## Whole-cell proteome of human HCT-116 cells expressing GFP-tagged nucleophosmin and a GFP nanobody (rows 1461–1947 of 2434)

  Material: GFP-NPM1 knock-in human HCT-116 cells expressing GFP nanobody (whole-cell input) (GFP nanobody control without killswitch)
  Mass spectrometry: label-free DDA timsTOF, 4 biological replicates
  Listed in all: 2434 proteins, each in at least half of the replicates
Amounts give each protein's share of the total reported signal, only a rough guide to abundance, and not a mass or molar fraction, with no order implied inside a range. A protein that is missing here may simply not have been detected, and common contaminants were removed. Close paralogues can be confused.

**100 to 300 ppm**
ACBD3 (Golgi resident protein GCP60); ADH5 (Alcohol dehydrogenase class-3); AKAP8L (A-kinase anchor protein 8-like); ATP5F1E/ATP5F1EP2 (ATP synthase F(1) complex subunit epsilon, mitochondrial); BZW2 (eIF5-mimic protein 1); CA2 (Carbonic anhydrase 2); CDC40 (Pre-mRNA-processing factor 17); CEP85 (Centrosomal protein of 85 kDa); CETN2 (Centrin-2); CPSF7 (Cleavage and polyadenylation specificity factor subunit 7); CSNK2B (Casein kinase II subunit beta); CTNNA1 (Catenin alpha-1); CTNND1 (Catenin delta-1); DCPS (m7GpppX diphosphatase); DECR1 (2,4-dienoyl-CoA reductase [(3E)-enoyl-CoA-producing], mitochondrial); EIF4EBP1 (Eukaryotic translation initiation factor 4E-binding protein 1); FXR1 (RNA-binding protein FXR1); GNL2 (Nucleolar GTP-binding protein 2); HMGCS1 (Hydroxymethylglutaryl-CoA synthase, cytoplasmic); HSBP1 (Heat shock factor-binding protein 1); IRF2BPL (Probable E3 ubiquitin-protein ligase IRF2BPL).
ISY1 (Pre-mRNA-splicing factor ISY1 homolog); LTV1 (Protein LTV1 homolog); LUC7L3 (Luc7-like protein 3); MARK2 (Serine/threonine-protein kinase MARK2); MIA3 (Transport and Golgi organization protein 1 homolog); MRPL1 (Large ribosomal subunit protein uL1m); MRPL52 (Large ribosomal subunit protein mL52); MYO1C (Unconventional myosin-Ic); NDUFAB1 (Acyl carrier protein, mitochondrial); NDUFS8 (NADH dehydrogenase [ubiquinone] iron-sulfur protein 8, mitochondrial); NDUFV2 (NADH dehydrogenase [ubiquinone] flavoprotein 2, mitochondrial); PAWR (PRKC apoptosis WT1 regulator protein); PDHX (Pyruvate dehydrogenase protein X component, mitochondrial); PHF2 (Lysine-specific demethylase PHF2); PIN1 (Peptidyl-prolyl cis-trans isomerase NIMA-interacting 1); RAB10 (Ras-related protein Rab-10); RBM34 (RNA-binding protein 34); RGS10 (Regulator of G-protein signaling 10); RNF214 (RING finger protein 214); RSRC1 (Serine/Arginine-related protein 53); SLAIN2 (SLAIN motif-containing protein 2).
SLC19A1 (Reduced folate transporter); SLU7 (Pre-mRNA-splicing factor SLU7); SORD (Sorbitol dehydrogenase); STK24 (Serine/threonine-protein kinase 24); TNKS1BP1 (182 kDa tankyrase-1-binding protein); TRIP12 (E3 ubiquitin-protein ligase TRIP12); UPF3B (Regulator of nonsense transcripts 3B); USP36 (Ubiquitin carboxyl-terminal hydrolase 36); ZNF512 (Zinc finger protein 512).

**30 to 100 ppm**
AATF (Protein AATF); ABCF3 (ATP-binding cassette sub-family F member 3); ABI1 (Abl interactor 1); ABRACL (Costars family protein ABRACL); ACAA1 (3-ketoacyl-CoA thiolase, peroxisomal); ACADSB (Short/branched chain specific acyl-CoA dehydrogenase, mitochondrial); ACO1 (Cytoplasmic aconitate hydratase); ACO2 (Aconitate hydratase, mitochondrial); ACSL3 (Fatty acid CoA ligase Acsl3); ACTL6A (Actin-like protein 6A); ADI1 (Acireductone dioxygenase); ADK (Adenosine kinase); ADSL (Adenylosuccinate lyase); AIP (AH receptor-interacting protein); AK3 (GTP:AMP phosphotransferase AK3, mitochondrial); AK4 (Adenylate kinase 4, mitochondrial); AKAP11 (A-kinase anchor protein 11); AKT1S1 (Proline-rich AKT1 substrate 1); ALDH7A1 (Alpha-aminoadipic semialdehyde dehydrogenase).
ALDH9A1 (4-trimethylaminobutyraldehyde dehydrogenase); ANKHD1 (Ankyrin repeat and KH domain-containing protein 1); ANKRD17 (Ankyrin repeat domain-containing protein 17); ANLN (Anillin); APEH (Acylamino-acid-releasing enzyme); ARID2 (AT-rich interactive domain-containing protein 2); ARK2N (Protein ARK2N); ASH2L (Set1/Ash2 histone methyltransferase complex subunit ASH2); ASPSCR1 (Tether containing UBX domain for GLUT4); ATF7IP (Activating transcription factor 7-interacting protein 1); ATOX1 (Copper transport protein ATOX1); ATP1B3 (Sodium/potassium-transporting ATPase subunit beta-3); ATP5F1C (ATP synthase F(1) complex subunit gamma, mitochondrial); ATP5MG (ATP synthase F(0) complex subunit g, mitochondrial); ATP6V1A (V-type proton ATPase catalytic subunit A); ATP6V1E1 (V-type proton ATPase subunit E 1); ATP6V1F (V-type proton ATPase subunit F); AUP1 (Lipid droplet-regulating VLDL assembly factor AUP1); BACC1 (BPTF-associated chromatin complex component 1).
BAG4 (BAG family molecular chaperone regulator 4); BAZ1A (Bromodomain adjacent to zinc finger domain protein 1A); BCL10 (B-cell lymphoma/leukemia 10); BUD31 (Protein BUD31 homolog); BZW1 (eIF5-mimic protein 2); CAAP1 (Caspase activity and apoptosis inhibitor 1); CAPNS1 (Calpain small subunit 1); CASC3 (Protein CASC3); CBX8 (Chromobox protein homolog 8); CCDC43 (Coiled-coil domain-containing protein 43); CCNA2 (Cyclin-A2); CDCA2 (Cell division cycle-associated protein 2); CDK12 (Cyclin-dependent kinase 12); CDK2 (Cyclin-dependent kinase 2); CDK9 (Cyclin-dependent kinase 9); CDKN2AIP (CDKN2A-interacting protein); CDKN2AIPNL (CDKN2AIP N-terminal-like protein); CDYL (Chromodomain Y-like protein); CENPF (Centromere protein F).
CEP170 (Centrosomal protein of 170 kDa); CGGBP1 (CGG triplet repeat-binding protein 1); CHEK1 (Serine/threonine-protein kinase Chk1); CHMP2A (Charged multivesicular body protein 2a); CHP1 (Calcineurin B homologous protein 1); CIAO2B (Cytosolic iron-sulfur assembly component 2B); CLASRP (CLK4-associating serine/arginine rich protein); CNDP2 (Cytosolic non-specific dipeptidase); CNN3 (Calponin-3); COA7 (Cytochrome c oxidase assembly factor 7); COPE (Coatomer subunit epsilon); COPRS (Coordinator of PRMT5 and differentiation stimulator); COPS4 (COP9 signalosome complex subunit 4); COPS5 (COP9 signalosome complex subunit 5); CPD (Carboxypeptidase D); CRNKL1 (Crooked neck-like protein 1); CRYZ (Quinone oxidoreductase); CSNK2A1/CSNK2A3 (Casein kinase II subunit alpha); CTNNB1 (Catenin beta-1).
CUEDC2 (CUE domain-containing protein 2); CWC27 (Spliceosome-associated protein CWC27 homolog); CYB5A (Cytochrome b5); CZIB (CXXC motif containing zinc binding protein); DAG1 (Dystroglycan 1); DAP3 (Small ribosomal subunit protein mS29); DBR1 (Lariat debranching enzyme); DCBLD2 (Discoidin, CUB and LCCL domain-containing protein 2); DCP1A (mRNA-decapping enzyme 1A); DDAH1 (N(G),N(G)-dimethylarginine dimethylaminohydrolase 1); DDX19B (ATP-dependent RNA helicase DDX19B); DDX47 (Probable ATP-dependent RNA helicase DDX47); DDX49 (Probable ATP-dependent RNA helicase DDX49); DDX54 (ATP-dependent RNA helicase DDX54); DHX29 (ATP-dependent RNA helicase DHX29); DHX30 (ATP-dependent RNA helicase DHX30); DIMT1 (Dimethyladenosine transferase); DNAJC3 (DnaJ homolog subfamily C member 3); DPF2 (Zinc finger protein ubi-d4).
DPP9 (Dipeptidyl peptidase 9); DRAP1 (Dr1-associated corepressor); DSTN (Destrin); ECH1 (Delta(3,5)-Delta(2,4)-dienoyl-CoA isomerase, mitochondrial); EDC3 (Enhancer of mRNA-decapping protein 3); EEA1 (Early endosome antigen 1); EHMT1 (Histone-lysine N-methyltransferase EHMT1); EHMT2 (Histone-lysine N-methyltransferase EHMT2); EIF1B (Eukaryotic translation initiation factor 1b); EIF2AK2 (Interferon-induced, double-stranded RNA-activated protein kinase); EIF2B2 (Translation initiation factor eIF2B subunit beta); EIF3F (Eukaryotic translation initiation factor 3 subunit F); EIF3L (Eukaryotic translation initiation factor 3 subunit L); EIF4ENIF1 (Eukaryotic translation initiation factor 4E transporter); ERICH5 (Glutamate-rich protein 5); ERLIN2 (Erlin-2); ERO1A (ERO1-like protein alpha); EXOSC4 (Exosome complex component RRP41); FABP6 (Gastrotropin).
FARSB (Phenylalanine--tRNA ligase beta subunit); FAT1 (Protocadherin Fat 1); FDX1 (Adrenodoxin, mitochondrial); FDXR (NADPH:adrenodoxin oxidoreductase, mitochondrial); FOXK1 (Forkhead box protein K1); FRG1 (Protein FRG1); FXR2 (RNA-binding protein FXR2); GAK (Cyclin-G-associated kinase); GART (Trifunctional purine biosynthetic protein adenosine-3); GATAD2B (Transcriptional repressor p66-beta); GFM1 (Elongation factor G, mitochondrial); GFUS (GDP-L-fucose synthase); GGCT (Gamma-glutamylcyclotransferase); GID8 (Glucose-induced degradation protein 8 homolog); GINS3 (DNA replication complex GINS protein PSF3); GLIPR2 (Golgi-associated plant pathogenesis-related protein 1); GLRX3 (Glutaredoxin-3); GLRX5 (Glutaredoxin-related protein 5, mitochondrial); GMFB (Glia maturation factor beta).
GNL3L (Guanine nucleotide-binding protein-like 3-like protein); GNS (N-acetylglucosamine-6-sulfatase); GOLGB1 (Golgin subfamily B member 1); GOSR1 (Golgi SNAP receptor complex member 1); GOSR2 (Golgi SNAP receptor complex member 2); GTF2E2 (Transcription initiation factor IIE subunit beta); GTSE1 (G2 and S phase-expressed protein 1); GYG1 (Glycogenin-1); HADHB (Trifunctional enzyme subunit beta, mitochondrial); HAUS6 (HAUS augmin-like complex subunit 6); HDDC2 (5'-deoxynucleotidase HDDC2); HEBP2 (Heme-binding protein 2); HEXB (Beta-hexosaminidase subunit beta); HGS (Hepatocyte growth factor-regulated tyrosine kinase substrate); HIBCH (3-hydroxyisobutyryl-CoA hydrolase, mitochondrial); HIP1R (Huntingtin-interacting protein 1-related protein); HMGN3 (High mobility group nucleosome-binding domain-containing protein 3); HOOK3 (Protein Hook homolog 3); HPRT1 (Hypoxanthine-guanine phosphoribosyltransferase).
HSD17B10 (3-hydroxyacyl-CoA dehydrogenase type-2); IARS1 (Isoleucine--tRNA ligase, cytoplasmic); IDE (Insulin-degrading enzyme); IDH1 (Isocitrate dehydrogenase [NADP] cytoplasmic); IKBKG (NF-kappa-B essential modulator); INIP (SOSS complex subunit C); INO80C (INO80 complex subunit C); IPO5 (Importin-5); IWS1 (Protein IWS1 homolog); KHDC4 (KH homology domain-containing protein 4); KIAA1143 (Uncharacterized protein KIAA1143); KIAA1671 (Uncharacterized protein KIAA1671); KIF3B (Kinesin-like protein KIF3B); KIFC1 (Kinesin-like protein KIFC1); KMT2A (Histone-lysine N-methyltransferase 2A); KNSTRN (Small kinetochore-associated protein); KPNA1 (Importin subunit alpha-5); KPNA3 (Importin subunit alpha-4); KPNA4 (Importin subunit alpha-3).
LARP4B (La-related protein 4B); LARS1 (Leucine--tRNA ligase, cytoplasmic); LBR (Delta(14)-sterol reductase LBR); LEMD3 (Inner nuclear membrane protein Man1); LEO1 (RNA polymerase-associated protein LEO1); LIMA1 (LIM domain and actin-binding protein 1); LIMD1 (LIM domain-containing protein 1); LRBA (Lipopolysaccharide-responsive and beige-like anchor protein); LRRC47 (Leucine-rich repeat-containing protein 47); LRRFIP2 (Leucine-rich repeat flightless-interacting protein 2); LSM2 (U6 snRNA-associated Sm-like protein LSm2); LSR (Lipolysis-stimulated lipoprotein receptor); LZIC (Protein LZIC); MAP1B (Microtubule-associated protein 1B); MAP1LC3B/MAP1LC3B2 (Microtubule-associated protein 1 light chain 3 beta); MAP2K3 (Dual specificity mitogen-activated protein kinase kinase 3); MAP4K4 (Mitogen-activated protein kinase kinase kinase kinase 4); MAP7D1 (MAP7 domain-containing protein 1); MAPRE2 (Microtubule-associated protein RP/EB family member 2).
MAX (Protein max); MAZ (Myc-associated zinc finger protein); MCFD2 (Multiple coagulation factor deficiency protein 2); MCM6 (DNA replication licensing factor MCM6); MCRIP1 (Mapk-regulated corepressor-interacting protein 1); MDN1 (Midasin); MED12/MED12L (Mediator of RNA polymerase II transcription subunit 12); METAP1 (Methionine aminopeptidase 1); METTL3 (N(6)-adenosine-methyltransferase catalytic subunit METTL3); MGME1 (Mitochondrial genome maintenance exonuclease 1); MLF2 (Myeloid leukemia factor 2); MMGT1 (ER membrane protein complex subunit 5); MOB1A/MOB1B (MOB kinase activator 1A); MPHOSPH8 (M-phase phosphoprotein 8); MPI (Mannose-6-phosphate isomerase); MPST (3-mercaptopyruvate sulfurtransferase); MRGBP (MRG/MORF4L-binding protein); MRPL11 (Large ribosomal subunit protein uL11m); MRPL13 (Large ribosomal subunit protein uL13m).
MRPL14 (Large ribosomal subunit protein uL14m); MRPL15 (Large ribosomal subunit protein uL15m); MRPL17 (Large ribosomal subunit protein bL17m); MRPL34 (Large ribosomal subunit protein bL34m); MRPL38 (Large ribosomal subunit protein mL38); MRPL47 (Large ribosomal subunit protein uL29m); MRPL55 (Large ribosomal subunit protein mL55); MRPS26 (Small ribosomal subunit protein mS26); MRPS5 (Small ribosomal subunit protein uS5m); MRPS6 (Small ribosomal subunit protein bS6m); MTHFD1L (Monofunctional C1-tetrahydrofolate synthase, mitochondrial); MYDGF (Myeloid-derived growth factor); MZT2B/MZT2A (Mitotic-spindle organizing protein 2B); NAXE (NAD(P)H-hydrate epimerase); NCAPG (Condensin complex subunit 3); NCBP3 (Nuclear cap-binding protein subunit 3); NDUFAF4 (NADH dehydrogenase [ubiquinone] 1 alpha subcomplex assembly factor 4); NDUFB10 (NADH dehydrogenase [ubiquinone] 1 beta subcomplex subunit 10); NDUFB11 (NADH dehydrogenase [ubiquinone] 1 beta subcomplex subunit 11, mitochondrial).
NDUFB3 (NADH dehydrogenase [ubiquinone] 1 beta subcomplex subunit 3); NDUFB6 (NADH dehydrogenase [ubiquinone] 1 beta subcomplex subunit 6); NDUFS3 (NADH dehydrogenase [ubiquinone] iron-sulfur protein 3, mitochondrial); NDUFS4 (NADH dehydrogenase [ubiquinone] iron-sulfur protein 4, mitochondrial); NDUFS5 (NADH dehydrogenase [ubiquinone] iron-sulfur protein 5); NDUFS6 (NADH dehydrogenase [ubiquinone] iron-sulfur protein 6, mitochondrial); NDUFV1 (NADH dehydrogenase [ubiquinone] flavoprotein 1, mitochondrial); NENF (Neudesin); NHP2 (H/ACA ribonucleoprotein complex subunit 2); NHSL3 (NHS-like protein 3); NOMO2/NOMO1/NOMO3 (BOS complex subunit NOMO2); NPEPPS (Puromycin-sensitive aminopeptidase); NSD3 (Histone-lysine N-methyltransferase NSD3); NSF (Vesicle-fusing ATPase); NUP54 (Nucleoporin p54); NUP93 (Nuclear pore complex protein Nup93); OGA (Protein O-GlcNAcase); OPA1 (Dynamin-like GTPase OPA1, mitochondrial); OS9 (Protein OS-9).
OTUD4 (OTU domain-containing protein 4); OTUD6B (Deubiquitinase OTUD6B); PAF1 (RNA polymerase II-associated factor 1 homolog); PAIP1 (Polyadenylate-binding protein-interacting protein 1); PAK4 (Serine/threonine-protein kinase PAK 4); PAPSS1 (Bifunctional 3'-phosphoadenosine 5'-phosphosulfate synthase 1); PBDC1 (Protein PBDC1); PBK (Lymphokine-activated killer T-cell-originated protein kinase); PDCD2L (Programmed cell death protein 2-like); PDCL3 (Phosducin-like protein 3); PDHA1 (Pyruvate dehydrogenase E1 component subunit alpha, somatic form, mitochondrial); PDRG1 (p53 and DNA damage-regulated protein 1); PDS5B (Sister chromatid cohesion protein PDS5 homolog B); PES1 (Pescadillo homolog); PEX19 (Peroxisomal biogenesis factor 19); PHAX (Phosphorylated adapter RNA export protein); PHF23 (PHD finger protein 23); PHLDB2 (Pleckstrin homology-like domain family B member 2); PIH1D1 (PIH1 domain-containing protein 1).
PITPNA (Phosphatidylinositol transfer protein alpha isoform); PITRM1 (Presequence protease, mitochondrial); PLS1 (Plastin-1); PNISR (Arginine/serine-rich protein PNISR); PNPT1 (Polyribonucleotide nucleotidyltransferase 1, mitochondrial); POLR1C (DNA-directed RNA polymerases I and III subunit RPAC1); POLR1D (DNA-directed RNA polymerases I and III subunit RPAC2); POLR3G (DNA-directed RNA polymerase III subunit RPC7); POM121C (Nuclear envelope pore membrane protein POM 121C); POP1 (Ribonucleases P/MRP protein subunit POP1); POR (NADPH--cytochrome P450 reductase); POU2F1 (POU domain, class 2, transcription factor 1); PPFIA1 (Liprin-alpha-1); PPIG (Peptidyl-prolyl cis-trans isomerase G); PPP1R10 (Serine/threonine-protein phosphatase 1 regulatory subunit 10); PPP1R18 (Phostensin); PPP5C (Serine/threonine-protein phosphatase 5); PRKAR1A (cAMP-dependent protein kinase type I-alpha regulatory subunit); PRMT1 (Protein arginine N-methyltransferase 1).
PRMT5 (Protein arginine N-methyltransferase 5); PRRC2B (Protein PRRC2B); PSMA6 (Proteasome subunit alpha type-6); PSMD5 (26S proteasome non-ATPase regulatory subunit 5); PSME2 (Proteasome activator complex subunit 2); PSME3IP1 (PSME3-interacting protein); PTK2 (Focal adhesion kinase 1); PTPN11 (Tyrosine-protein phosphatase non-receptor type 11); PTPN2 (Tyrosine-protein phosphatase non-receptor type 2); PTPN23 (Tyrosine-protein phosphatase non-receptor type 23); PTTG1IP (Pituitary tumor-transforming gene 1 protein-interacting protein); PUM1 (Pumilio homolog 1); PUS7 (Pseudouridylate synthase 7 homolog); RAB11FIP1 (Rab11 family-interacting protein 1); RAB13 (Ras-related protein Rab-13); RAB35 (Ras-related protein Rab-35); RAB3GAP1 (Rab3 GTPase-activating protein catalytic subunit); RAB5C (Ras-related protein Rab-5C); RABL6 (Rab-like protein 6).
RAC1/RAC2 (Ras-related C3 botulinum toxin substrate 1); RACGAP1 (Rac GTPase-activating protein 1); RAD21 (Double-strand-break repair protein rad21 homolog); RAD23A (UV excision repair protein RAD23 homolog A); RALA (Ras-related protein Ral-A); RAP1B/RAP1A/RAP1BL (Ras-related protein Rap-1b); RBBP5 (Retinoblastoma-binding protein 5); RBBP7 (Histone-binding protein RBBP7); RBFOX2/RBFOX1/RBFOX3 (RNA binding protein fox-1 homolog 2); RBM15 (RNA-binding protein 15); RBM6 (RNA-binding protein 6); RCN2 (Reticulocalbin-2); REPS1 (RalBP1-associated Eps domain-containing protein 1); REXO4 (RNA exonuclease 4); RIOK1 (Serine/threonine-protein kinase RIO1); RO60 (RNA-binding protein RO60); ROCK2 (Rho-associated protein kinase 2); RPL26L1 (Ribosomal protein uL24-like); RPL37A (Large ribosomal subunit protein eL43).
RPRD1A (Regulation of nuclear pre-mRNA domain-containing protein 1A); RPRD2 (Regulation of nuclear pre-mRNA domain-containing protein 2); RRM1 (Ribonucleoside-diphosphate reductase large subunit); RRP36 (Ribosomal RNA processing protein 36 homolog); RRP8 (Ribosomal RNA-processing protein 8); RSRC2 (Arginine/serine-rich coiled-coil protein 2); RTF1 (RNA polymerase-associated protein RTF1 homolog); RTF2 (Replication termination factor 2); S100A8 (Protein S100-A8); SAE1 (SUMO-activating enzyme subunit 1); SAMHD1 (Deoxynucleoside triphosphate triphosphohydrolase SAMHD1); SAP30BP (SAP30-binding protein); SCARB1 (Scavenger receptor class B member 1); SCFD1 (Sec1 family domain-containing protein 1); SCYL2 (SCY1-like protein 2); SEC24C (Protein transport protein Sec24C); SEPHS1 (Selenide, water dikinase 1); SEPTIN8 (Septin-8); SFSWAP (Splicing factor, suppressor of white-apricot homolog).
SFXN1 (Sideroflexin-1); SH2D4A (SH2 domain-containing protein 4A); SH3PXD2B (SH3 and PX domain-containing protein 2B); SIN3A (Paired amphipathic helix protein Sin3a); SLBP (Histone RNA hairpin-binding protein); SLC4A1AP (Kanadaptin); SLK (STE20-like serine/threonine-protein kinase); SMARCA4 (SWI/SNF-related matrix-associated actin-dependent regulator of chromatin subfamily A member 4); SMG9 (Nonsense-mediated mRNA decay factor SMG9); SMIM12 (Small integral membrane protein 12); SMU1 (WD40 repeat-containing protein SMU1); SNAPIN (SNARE-associated protein Snapin); SNRPB2 (U2 small nuclear ribonucleoprotein B''); SNX1 (Sorting nexin-1); SPAG5 (Sperm-associated antigen 5); SPATS2L (SPATS2-like protein); SPECC1L (Cytospin-A); SPR (Sepiapterin reductase); SRA1 (Steroid receptor RNA activator 1).
SRFBP1 (Serum response factor-binding protein 1); SRP19 (Signal recognition particle 19 kDa protein); SRP54 (Signal recognition particle subunit SRP54); SRP68 (Signal recognition particle subunit SRP68); SRXN1 (Sulfiredoxin-1); SSNA1 (Microtubule nucleation factor SSNA1); STAT1 (Signal transducer and activator of transcription 1-alpha/beta); STRN3 (Striatin-3); SUGP1 (SURP and G-patch domain-containing protein 1); SURF2 (Surfeit locus protein 2); SURF6 (Surfeit locus protein 6); SUZ12 (Polycomb protein SUZ12); SYNRG (Synergin gamma); TACC1 (Transforming acidic coiled-coil-containing protein 1); TACC3 (Transforming acidic coiled-coil-containing protein 3); TADA3 (Transcriptional adapter 3); TAF4 (Transcription initiation factor TFIID subunit 4); TAF9 (Transcription initiation factor TFIID subunit 9); TANK (TRAF family member-associated NF-kappa-B activator).
TBL2 (Transducin beta-like protein 2); TES (Testin); TFIP11 (Tuftelin-interacting protein 11); THOC1 (THO complex subunit 1); THOC2 (THO complex subunit 2); TIMM8B (Mitochondrial import inner membrane translocase subunit Tim8 B); TIMMDC1 (Complex I assembly factor TIMMDC1, mitochondrial); TIPIN (TIMELESS-interacting protein); TLK2 (Serine/threonine-protein kinase tousled-like 2); TMCO1 (Calcium load-activated calcium channel); TMEM263 (Transmembrane protein 263); TMUB1 (Transmembrane and ubiquitin-like domain-containing protein 1); TOP2B (DNA topoisomerase 2-beta); TPP2 (Tripeptidyl-peptidase 2); TRIP10 (Cdc42-interacting protein 4); TRMT1 (tRNA (guanine(26)-N(2))-dimethyltransferase); TSPYL1 (Testis-specific Y-encoded-like protein 1); UBE2O ((E3-independent) E2 ubiquitin-conjugating enzyme); UBE2S (Ubiquitin-conjugating enzyme E2 S).
UBE2T (Ubiquitin-conjugating enzyme E2 T); UBLCP1 (Ubiquitin-like domain-containing CTD phosphatase 1); UBQLN4 (Ubiquilin-4); UCHL5 (Ubiquitin carboxyl-terminal hydrolase isozyme L5); UNG (Uracil-DNA glycosylase); UQCRC1 (Cytochrome b-c1 complex subunit 1, mitochondrial); USP15 (Ubiquitin carboxyl-terminal hydrolase 15); USP7 (Ubiquitin carboxyl-terminal hydrolase 7); UTP18 (U3 small nucleolar RNA-associated protein 18 homolog); UTP25 (U3 small nucleolar RNA-associated protein 25 homolog); UTP3 (Something about silencing protein 10); WAC (WW domain-containing adapter protein with coiled-coil); WASF2 (Actin-binding protein WASF2); WASHC2C (WASH complex subunit 2C); WASL (Actin nucleation-promoting factor WASL); WDR46 (WD repeat-containing protein 46); WDR5 (WD repeat-containing protein 5); WNK1 (Serine/threonine-protein kinase WNK1); WTAP (Pre-mRNA-splicing regulator WTAP).
XPO1 (Exportin-1); XPO5 (Exportin-5); YJU2 (Splicing factor YJU2); YME1L1 (ATP-dependent zinc metalloprotease YME1L1); ZC3H13 (Zinc finger CCCH domain-containing protein 13); ZC3H4 (Zinc finger CCCH domain-containing protein 4); ZDHHC5 (Palmitoyltransferase ZDHHC5); ZFC3H1 (Zinc finger C3H1 domain-containing protein); ZFP91 (E3 ubiquitin-protein ligase ZFP91); ZMAT2 (Zinc finger matrin-type protein 2); ZMYM4 (Zinc finger MYM-type protein 4); ZNF280C (Zinc finger protein 280C); ZNF281 (Zinc finger protein 281); ZNF593 (Zinc finger protein 593); ZNF638 (Zinc finger protein 638); ZNF830 (Zinc finger protein 830); ZNHIT6 (Box C/D snoRNA protein 1); ZPR1 (Zinc finger protein ZPR1).